## Protein changes as mouse C2C12 myoblasts differentiate into myotubes

C2C12 mouse myoblasts were placed in differentiation medium, where they exit the cell cycle and fuse into multinucleated myotubes that build contractile sarcomeres. Whole-cell lysates from late differentiation (72 and 96 hours) were compared with lysates from early cultures (0 and 24 hours) by label-free LC-MS/MS.

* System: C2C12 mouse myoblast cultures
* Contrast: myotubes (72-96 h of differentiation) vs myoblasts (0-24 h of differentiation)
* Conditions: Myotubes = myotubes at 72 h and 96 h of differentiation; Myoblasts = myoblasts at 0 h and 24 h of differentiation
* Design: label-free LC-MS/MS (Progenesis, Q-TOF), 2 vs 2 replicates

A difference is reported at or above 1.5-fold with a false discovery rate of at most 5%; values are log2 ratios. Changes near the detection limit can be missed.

Of 70 proteins tested, 12 were higher and 4 lower in “Myotubes” than in “Myoblasts”.

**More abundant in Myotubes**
gene	protein	log2 fold change	consistent replicates
Myl1	Myosin light chain 1/3, skeletal muscle isoform	+3.2	2/2
Actc1	Actin, alpha cardiac muscle 1	+2.8	2/2
Tpm2	Tropomyosin beta chain	+1.8	2/2
Myh3/Myh6/Myh7	Myosin-3	+1.8	2/2
Tpm1	Tropomyosin alpha-1 chain	+1.6	2/2
Des/Krt7/Krt8/…	Desmin	+1.5	2/2
Fn1	Fibronectin	+1.3	2/2
Nes	Nestin	+1.3	2/2
H4c1	Histone H4	+1.2	2/2
Flnc	Filamin-C	+1.0	2/2
Myl12b	Myosin regulatory light chain 12B	+0.7	2/2
Myh9/Myh11/Myh14	Myosin-9	+0.6	2/2

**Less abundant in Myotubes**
gene	protein name	log2 fold change	consistent replicates
Ptma	Prothymosin alpha	-1.5	2/2
Hspb1	Heat shock protein beta-1	-0.8	2/2
Ncl	Nucleolin	-0.8	2/2
Anxa1	Annexin A1	-0.6	2/2

The strongest increases are in sarcomere components: skeletal myosin light chain 1/3, alpha-cardiac actin (the actin isoform typical of immature muscle), beta- and alpha-tropomyosin, embryonic-type myosin heavy chain, desmin and filamin-C. Prothymosin alpha and nucleolin decrease, consistent with the cells leaving the proliferative state. Differentiated cultures remain a mixture of myotubes and unfused reserve cells, so the changes reflect the whole culture and not myotubes alone.